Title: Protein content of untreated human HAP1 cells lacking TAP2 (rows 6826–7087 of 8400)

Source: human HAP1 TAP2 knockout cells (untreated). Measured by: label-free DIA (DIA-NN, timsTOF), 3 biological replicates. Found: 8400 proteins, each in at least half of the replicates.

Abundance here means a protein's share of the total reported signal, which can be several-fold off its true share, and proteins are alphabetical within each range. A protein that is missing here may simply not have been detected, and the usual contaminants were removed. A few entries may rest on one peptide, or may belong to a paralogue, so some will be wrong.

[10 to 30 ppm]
{"gene": "AASDH", "protein": "Beta-alanine-activating enzyme"}
{"gene": "ABHD6", "protein": "Monoacylglycerol lipase ABHD6"}
{"gene": "ACOX3", "protein": "Peroxisomal acyl-coenzyme A oxidase 3"}
{"gene": "ADCY3", "protein": "Adenylate cyclase type 3"}
{"gene": "ADCY6", "protein": "Adenylate cyclase type 6"}
{"gene": "AFF1", "protein": "AF4/FMR2 family member 1"}
{"gene": "AGPAT2", "protein": "1-acyl-sn-glycerol-3-phosphate acyltransferase beta"}
{"gene": "ALKBH1", "protein": "Nucleic acid dioxygenase ALKBH1"}
{"gene": "ALKBH7", "protein": "Alpha-ketoglutarate-dependent dioxygenase alkB homolog 7, mitochondrial"}
{"gene": "ALPK1", "protein": "Alpha-protein kinase 1"}
{"gene": "AMMECR1L", "protein": "AMMECR1-like protein"}
{"gene": "ANGEL1", "protein": "Protein angel homolog 1"}
{"gene": "ANKRD26", "protein": "Ankyrin repeat domain-containing protein 26"}
{"gene": "ANO10", "protein": "Anoctamin-10"}
{"gene": "AP1AR", "protein": "AP-1 complex-associated regulatory protein"}
{"gene": "AP5M1", "protein": "AP-5 complex subunit mu-1"}
{"gene": "ARID4A", "protein": "AT-rich interactive domain-containing protein 4A"}
{"gene": "ASTE1", "protein": "Single-strand DNA endonuclease ASTE1"}
{"gene": "ATG4C", "protein": "Cysteine protease ATG4C"}
{"gene": "ATP11B", "protein": "Phospholipid-transporting ATPase IF"}
{"gene": "ATXN7L2", "protein": "Ataxin-7-like protein 2"}
{"gene": "B4GALT2", "protein": "Beta-1,4-galactosyltransferase 2"}
{"gene": "B4GALT7", "protein": "Beta-1,4-galactosyltransferase 7"}
{"gene": "BAG3", "protein": "BAG family molecular chaperone regulator 3"}
{"gene": "BBS7", "protein": "BBSome complex member BBS7"}
{"gene": "BMP2K", "protein": "BMP-2-inducible protein kinase"}
{"gene": "BNIP3L", "protein": "BCL2/adenovirus E1B 19 kDa protein-interacting protein 3-like"}
{"gene": "BRMS1L", "protein": "Breast cancer metastasis-suppressor 1-like protein"}
{"gene": "C16orf87", "protein": "UPF0547 protein C16orf87"}
{"gene": "C18orf32", "protein": "UPF0729 protein C18orf32"}
{"gene": "C1orf159", "protein": "Uncharacterized protein C1orf159"}
{"gene": "C1QL4", "protein": "Complement C1q-like protein 4"}
{"gene": "C7orf25", "protein": "UPF0415 protein C7orf25"}
{"gene": "CAPN15", "protein": "Calpain-15"}
{"gene": "CCDC174", "protein": "Coiled-coil domain-containing protein 174"}
{"gene": "CCDC186", "protein": "Coiled-coil domain-containing protein 186"}
{"gene": "CCDC28B", "protein": "Coiled-coil domain-containing protein 28B"}
{"gene": "CD99L2", "protein": "CD99 antigen-like protein 2"}
{"gene": "CDK16", "protein": "Cyclin-dependent kinase 16"}
{"gene": "CENPT", "protein": "Centromere protein T"}
{"gene": "CEP68", "protein": "Centrosomal protein of 68 kDa"}
{"gene": "CIB1", "protein": "Calcium and integrin-binding protein 1"}
{"gene": "CRADD", "protein": "Death domain-containing protein CRADD"}
{"gene": "CRYBG3", "protein": "Very large A-kinase anchor protein"}
{"gene": "CSNK1G2", "protein": "Casein kinase I isoform gamma-2"}
{"gene": "CTDSPL", "protein": "CTD small phosphatase-like protein"}
{"gene": "CYBA", "protein": "Cytochrome b-245 light chain"}
{"gene": "CYBRD1", "protein": "Plasma membrane ascorbate-dependent reductase CYBRD1"}
{"gene": "DALRD3", "protein": "DALR anticodon-binding domain-containing protein 3"}
{"gene": "DCUN1D4", "protein": "DCN1-like protein 4"}
{"gene": "DDX60", "protein": "Probable ATP-dependent RNA helicase DDX60"}
{"gene": "DEAF1", "protein": "Deformed epidermal autoregulatory factor 1 homolog"}
{"gene": "DENND5A", "protein": "DENN domain-containing protein 5A"}
{"gene": "DGKQ", "protein": "Diacylglycerol kinase theta"}
{"gene": "DLX6", "protein": "Homeobox protein DLX-6"}
{"gene": "DNAJC14", "protein": "DnaJ homolog subfamily C member 14"}
{"gene": "DOLPP1", "protein": "Dolichyldiphosphatase 1"}
{"gene": "DPF3", "protein": "Zinc finger protein DPF3"}
{"gene": "DUSP11", "protein": "RNA/RNP complex-1-interacting phosphatase"}
{"gene": "DYNC2I1", "protein": "Cytoplasmic dynein 2 intermediate chain 1"}
{"gene": "E2F4", "protein": "Transcription factor E2F4"}
{"gene": "E4F1", "protein": "Transcription factor E4F1"}
{"gene": "EOLA1/EOLA2", "protein": "Protein EOLA1"}
{"gene": "EPC1", "protein": "Enhancer of polycomb homolog 1"}
{"gene": "ERCC1", "protein": "DNA excision repair protein ERCC-1"}
{"gene": "ERCC8", "protein": "DNA excision repair protein ERCC-8"}
{"gene": "ERICH5", "protein": "Glutamate-rich protein 5"}
{"gene": "ETV3", "protein": "ETS translocation variant 3"}
{"gene": "EVL", "protein": "Ena/VASP-like protein"}
{"gene": "EXOC6B", "protein": "Exocyst complex component 6B"}
{"gene": "EXT1", "protein": "Exostosin-1"}
{"gene": "F8A1", "protein": "40-kDa huntingtin-associated protein"}
{"gene": "FAM219B", "protein": "Protein FAM219B"}
{"gene": "FAM234B", "protein": "Protein FAM234B"}
{"gene": "FAN1", "protein": "Fanconi-associated nuclease 1"}
{"gene": "FBXL4", "protein": "F-box/LRR-repeat protein 4"}
{"gene": "FBXO28", "protein": "F-box only protein 28"}
{"gene": "FBXO45", "protein": "F-box/SPRY domain-containing protein 1"}
{"gene": "FBXW5", "protein": "F-box/WD repeat-containing protein 5"}
{"gene": "FCHSD2", "protein": "F-BAR and double SH3 domains protein 2"}
{"gene": "FDX2", "protein": "Ferredoxin-2, mitochondrial"}
{"gene": "FGD4", "protein": "FYVE, RhoGEF and PH domain-containing protein 4"}
{"gene": "FGFR2", "protein": "Fibroblast growth factor receptor 2"}
{"gene": "FGFR4", "protein": "Fibroblast growth factor receptor 4"}
{"gene": "FGFRL1", "protein": "Fibroblast growth factor receptor-like 1"}
{"gene": "FHIP1B", "protein": "FHF complex subunit HOOK-interacting protein 1B"}
{"gene": "FHOD3", "protein": "FH1/FH2 domain-containing protein 3"}
{"gene": "FNDC3B", "protein": "Fibronectin type III domain-containing protein 3B"}
{"gene": "FNIP1", "protein": "Folliculin-interacting protein 1"}
{"gene": "FOXN3", "protein": "Forkhead box protein N3"}
{"gene": "GALNS", "protein": "N-acetylgalactosamine-6-sulfatase"}
{"gene": "GAP43", "protein": "Neuromodulin"}
{"gene": "GASK1B", "protein": "Golgi-associated kinase 1B"}
{"gene": "GLRX", "protein": "Glutaredoxin-1"}
{"gene": "GPRIN1", "protein": "G protein-regulated inducer of neurite outgrowth 1"}
{"gene": "GPSM2", "protein": "G-protein-signaling modulator 2"}
{"gene": "GTF2H2C", "protein": "General transcription factor IIH subunit 2-like protein"}
{"gene": "GTF2H5", "protein": "General transcription factor IIH subunit 5"}
{"gene": "GUCY1B1", "protein": "Guanylate cyclase soluble subunit beta-1"}
{"gene": "HDDC3", "protein": "Guanosine-3',5'-bis(diphosphate) 3'-pyrophosphohydrolase MESH1"}
{"gene": "HEG1", "protein": "Protein HEG homolog 1"}
{"gene": "HGSNAT", "protein": "Heparan-alpha-glucosaminide N-acetyltransferase"}
{"gene": "IFT57", "protein": "Intraflagellar transport protein 57 homolog"}
{"gene": "IFT88", "protein": "Intraflagellar transport protein 88 homolog"}
{"gene": "ING2", "protein": "Inhibitor of growth protein 2"}
{"gene": "INO80B", "protein": "INO80 complex subunit B"}
{"gene": "ITFG2", "protein": "KICSTOR complex protein ITFG2"}
{"gene": "ITGA3", "protein": "Integrin alpha-3"}
{"gene": "KAT2A", "protein": "Histone acetyltransferase KAT2A"}
{"gene": "KCTD1", "protein": "BTB/POZ domain-containing protein KCTD1"}
{"gene": "KDELR3", "protein": "ER lumen protein-retaining receptor 3"}
{"gene": "KLHL26", "protein": "Kelch-like protein 26"}
{"gene": "LHX2", "protein": "LIM/homeobox protein Lhx2"}
{"gene": "LIMK1", "protein": "LIM domain kinase 1"}
{"gene": "LMBR1", "protein": "Limb region 1 protein homolog"}
{"gene": "LMBRD2", "protein": "G-protein coupled receptor-associated protein LMBRD2"}
{"gene": "LRRC14", "protein": "Leucine-rich repeat-containing protein 14"}
{"gene": "LRRC28", "protein": "Leucine-rich repeat-containing protein 28"}
{"gene": "LYRM2", "protein": "LYR motif-containing protein 2"}
{"gene": "LYSMD1", "protein": "LysM and putative peptidoglycan-binding domain-containing protein 1"}
{"gene": "LZTS2", "protein": "Leucine zipper putative tumor suppressor 2"}
{"gene": "MAGEE1", "protein": "Melanoma-associated antigen E1"}
{"gene": "MAPK6", "protein": "Mitogen-activated protein kinase 6"}
{"gene": "MAST3", "protein": "Microtubule-associated serine/threonine-protein kinase 3"}
{"gene": "MCPH1", "protein": "Microcephalin"}
{"gene": "MEIS2", "protein": "Homeobox protein Meis2"}
{"gene": "METTL25", "protein": "Probable methyltransferase-like protein 25"}
{"gene": "MFSD3", "protein": "Major facilitator superfamily domain-containing protein 3"}
{"gene": "MFSD6", "protein": "Major facilitator superfamily domain-containing protein 6"}
{"gene": "MINK1", "protein": "Misshapen-like kinase 1"}
{"gene": "MKS1", "protein": "Tectonic-like complex member MKS1"}
{"gene": "MND1", "protein": "Meiotic nuclear division protein 1 homolog"}
{"gene": "MOCS1", "protein": "Molybdenum cofactor biosynthesis protein 1"}
{"gene": "MRPL32", "protein": "Large ribosomal subunit protein bL32m"}
{"gene": "MTUS1", "protein": "Microtubule-associated tumor suppressor 1"}
{"gene": "MZT1", "protein": "Mitotic-spindle organizing protein 1"}
{"gene": "NAA38", "protein": "N-alpha-acetyltransferase 38, NatC auxiliary subunit"}
{"gene": "NABP1", "protein": "SOSS complex subunit B2"}
{"gene": "NAV3", "protein": "Neuron navigator 3"}
{"gene": "NAXD", "protein": "ATP-dependent (S)-NAD(P)H-hydrate dehydratase"}
{"gene": "NDUFAF6", "protein": "NADH dehydrogenase (ubiquinone) complex I, assembly factor 6"}
{"gene": "NDUFB1", "protein": "NADH dehydrogenase [ubiquinone] 1 beta subcomplex subunit 1"}
{"gene": "NECTIN3", "protein": "Nectin-3"}
{"gene": "NFIB", "protein": "Nuclear factor 1 B-type"}
{"gene": "NFYA", "protein": "Nuclear transcription factor Y subunit alpha"}
{"gene": "NIPA1", "protein": "Magnesium transporter NIPA1"}
{"gene": "NKIRAS1", "protein": "NF-kappa-B inhibitor-interacting Ras-like protein 1"}
{"gene": "NPHP3", "protein": "Nephrocystin-3"}
{"gene": "NUS1", "protein": "Dehydrodolichyl diphosphate synthase complex subunit NUS1"}
{"gene": "PABPC4L", "protein": "Polyadenylate-binding protein 4-like"}
{"gene": "PBLD", "protein": "Phenazine biosynthesis-like domain-containing protein"}
{"gene": "PBX3", "protein": "Pre-B-cell leukemia transcription factor 3"}
{"gene": "PCBP4", "protein": "Poly(rC)-binding protein 4"}
{"gene": "PDE4DIP", "protein": "Myomegalin"}
{"gene": "PHLPP2", "protein": "PH domain leucine-rich repeat-containing protein phosphatase 2"}
{"gene": "PICK1", "protein": "PRKCA-binding protein"}
{"gene": "PIK3AP1", "protein": "Phosphoinositide 3-kinase adapter protein 1"}
{"gene": "PIK3CD", "protein": "Phosphatidylinositol 4,5-bisphosphate 3-kinase catalytic subunit delta isoform"}
{"gene": "PIP4P2", "protein": "Type 2 phosphatidylinositol 4,5-bisphosphate 4-phosphatase"}
{"gene": "PNPLA2", "protein": "Patatin-like phospholipase domain-containing protein 2"}
{"gene": "PPIP5K1", "protein": "Inositol hexakisphosphate and diphosphoinositol-pentakisphosphate kinase 1"}
{"gene": "PPM1D", "protein": "Protein phosphatase 1D"}
{"gene": "PPP1R11", "protein": "E3 ubiquitin-protein ligase PPP1R11"}
{"gene": "PPP1R13L", "protein": "RelA-associated inhibitor"}
{"gene": "PPP1R21", "protein": "Protein phosphatase 1 regulatory subunit 21"}
{"gene": "PPP2R5A", "protein": "Serine/threonine-protein phosphatase 2A 56 kDa regulatory subunit alpha isoform"}
{"gene": "PRDM10", "protein": "PR domain zinc finger protein 10"}
{"gene": "PRPF18", "protein": "Pre-mRNA-splicing factor 18"}
{"gene": "PSD3", "protein": "PH and SEC7 domain-containing protein 3"}
{"gene": "PTP4A2", "protein": "Protein tyrosine phosphatase type IVA 2"}
{"gene": "PTPRK", "protein": "Receptor-type tyrosine-protein phosphatase kappa"}
{"gene": "PTS", "protein": "6-pyruvoyl tetrahydrobiopterin synthase"}
{"gene": "PUSL1", "protein": "tRNA pseudouridine synthase-like 1"}
{"gene": "QSOX1", "protein": "Sulfhydryl oxidase 1"}
{"gene": "RADIL", "protein": "Ras-associating and dilute domain-containing protein"}
{"gene": "RAP2A", "protein": "Ras-related protein Rap-2a"}
{"gene": "RAPGEF2", "protein": "Rap guanine nucleotide exchange factor 2"}
{"gene": "RASSF3", "protein": "Ras association domain-containing protein 3"}
{"gene": "RBCK1", "protein": "RanBP-type and C3HC4-type zinc finger-containing protein 1"}
{"gene": "RBM23", "protein": "Probable RNA-binding protein 23"}
{"gene": "REEP1", "protein": "Receptor expression-enhancing protein 1"}
{"gene": "RENBP", "protein": "N-acylglucosamine 2-epimerase"}
{"gene": "RETREG2", "protein": "Reticulophagy regulator 2"}
{"gene": "RFXAP", "protein": "Regulatory factor X-associated protein"}
{"gene": "RGPD5", "protein": "RANBP2-like and GRIP domain-containing protein 5/6"}
{"gene": "RIPK2", "protein": "Receptor-interacting serine/threonine-protein kinase 2"}
{"gene": "RLN1", "protein": "Prorelaxin H1"}
{"gene": "RNF170", "protein": "E3 ubiquitin-protein ligase RNF170"}
{"gene": "RNF26", "protein": "E3 ubiquitin-protein ligase RNF26"}
{"gene": "RNFT2", "protein": "E3 ubiquitin-protein ligase RNFT2"}
{"gene": "SCD5", "protein": "Stearoyl-CoA desaturase 5"}
{"gene": "SCNM1", "protein": "Sodium channel modifier 1"}
{"gene": "SEC11C", "protein": "Signal peptidase complex catalytic subunit SEC11C"}
{"gene": "SECISBP2L", "protein": "Selenocysteine insertion sequence-binding protein 2-like"}
{"gene": "SETD1B", "protein": "Histone-lysine N-methyltransferase SETD1B"}
{"gene": "SGK3", "protein": "Serine/threonine-protein kinase Sgk3"}
{"gene": "SH3BGRL2", "protein": "SH3 domain-binding glutamic acid-rich-like protein 2"}
{"gene": "SHROOM4", "protein": "Protein Shroom4"}
{"gene": "SKA1", "protein": "SKA complex subunit 1"}
{"gene": "SLC10A4", "protein": "Sodium/bile acid cotransporter 4"}
{"gene": "SLC15A4", "protein": "Solute carrier family 15 member 4"}
{"gene": "SLC29A3", "protein": "Equilibrative nucleoside transporter 3"}
{"gene": "SLC2A4RG", "protein": "SLC2A4 regulator"}
{"gene": "SLC30A6", "protein": "Zinc transporter 6"}
{"gene": "SLC35B1", "protein": "Solute carrier family 35 member B1"}
{"gene": "SLC35F2", "protein": "Solute carrier family 35 member F2"}
{"gene": "SLC38A10", "protein": "Solute carrier family 38 member 10"}
{"gene": "SLC7A11", "protein": "Cystine/glutamate transporter"}
{"gene": "SLITRK5", "protein": "SLIT and NTRK-like protein 5"}
{"gene": "SOX13", "protein": "Transcription factor SOX-13"}
{"gene": "SSX2IP", "protein": "Afadin- and alpha-actinin-binding protein"}
{"gene": "ST6GAL1", "protein": "Beta-galactoside alpha-2,6-sialyltransferase 1"}
{"gene": "STRADA", "protein": "STE20-related kinase adapter protein alpha"}
{"gene": "TAB2", "protein": "TGF-beta-activated kinase 1 and MAP3K7-binding protein 2"}
{"gene": "TACC2", "protein": "Transforming acidic coiled-coil-containing protein 2"}
{"gene": "TAF1B", "protein": "TATA box-binding protein-associated factor RNA polymerase I subunit B"}
{"gene": "TBCCD1", "protein": "TBCC domain-containing protein 1"}
{"gene": "TERF1", "protein": "Telomeric repeat-binding factor 1"}
{"gene": "TFPT", "protein": "TCF3 fusion partner"}
{"gene": "TGFB1I1", "protein": "Transforming growth factor beta-1-induced transcript 1 protein"}
{"gene": "THUMPD2", "protein": "U6 snRNA (guanine-N(2))-methyltransferase THUMPD2"}
{"gene": "TINF2", "protein": "TERF1-interacting nuclear factor 2"}
{"gene": "TMCC3", "protein": "Transmembrane and coiled-coil domain protein 3"}
{"gene": "TMEM245", "protein": "Transmembrane protein 245"}
{"gene": "TMEM35B", "protein": "Transmembrane protein 35B"}
{"gene": "TMEM41A", "protein": "Transmembrane protein 41A"}
{"gene": "TMT1B", "protein": "Thiol S-methyltransferase TMT1B"}
{"gene": "TNIK", "protein": "TRAF2 and NCK-interacting protein kinase"}
{"gene": "TNIP1", "protein": "TNFAIP3-interacting protein 1"}
{"gene": "TOMM40L", "protein": "Mitochondrial import receptor subunit TOM40B"}
{"gene": "TOP1MT", "protein": "DNA topoisomerase I, mitochondrial"}
{"gene": "TPGS1", "protein": "Tubulin polyglutamylase complex subunit 1"}
{"gene": "TRAF6", "protein": "TNF receptor-associated factor 6"}
{"gene": "TRAPPC6A", "protein": "Trafficking protein particle complex subunit 6A"}
{"gene": "TRIM4", "protein": "E3 ubiquitin-protein ligase TRIM4"}
{"gene": "TROAP", "protein": "Tastin"}
{"gene": "TRPM4", "protein": "Transient receptor potential cation channel subfamily M member 4"}
{"gene": "TTC17", "protein": "Tetratricopeptide repeat protein 17"}
{"gene": "TTYH2", "protein": "Protein tweety homolog 2"}
{"gene": "TUB", "protein": "Tubby protein homolog"}
{"gene": "TXNRD3", "protein": "Thioredoxin reductase 3"}
{"gene": "TYRO3", "protein": "Tyrosine-protein kinase receptor TYRO3"}
{"gene": "ULK1", "protein": "Serine/threonine-protein kinase ULK1"}
{"gene": "USE1", "protein": "Vesicle transport protein USE1"}
{"gene": "USP25", "protein": "Ubiquitin carboxyl-terminal hydrolase 25"}
{"gene": "USP38", "protein": "Ubiquitin carboxyl-terminal hydrolase 38"}
{"gene": "VPS37A", "protein": "Vacuolar protein sorting-associated protein 37A"}
{"gene": "VWA1", "protein": "von Willebrand factor A domain-containing protein 1"}
{"gene": "WDR35", "protein": "WD repeat-containing protein 35"}
{"gene": "WIPF1", "protein": "WAS/WASL-interacting protein family member 1"}
{"gene": "YY1AP1", "protein": "YY1-associated protein 1"}
{"gene": "ZDHHC18", "protein": "Palmitoyltransferase ZDHHC18"}
{"gene": "ZFP1", "protein": "Zinc finger protein 1 homolog"}
{"gene": "ZFP64", "protein": "Zinc finger protein 64"}
{"gene": "ZNF131", "protein": "Zinc finger protein 131"}
{"gene": "ZNF511", "protein": "Zinc finger protein 511"}
{"gene": "ZNF8", "protein": "Zinc finger protein 8"}
{"gene": "ZNF865", "protein": "Zinc finger protein 865"}
{"gene": "ZNHIT3", "protein": "Zinc finger HIT domain-containing protein 3"}
{"gene": "ZSCAN29", "protein": "Zinc finger and SCAN domain-containing protein 29"}
{"gene": "ZSWIM8", "protein": "Zinc finger SWIM domain-containing protein 8"}
{"gene": "ZZZ3", "protein": "ZZ-type zinc finger-containing protein 3"}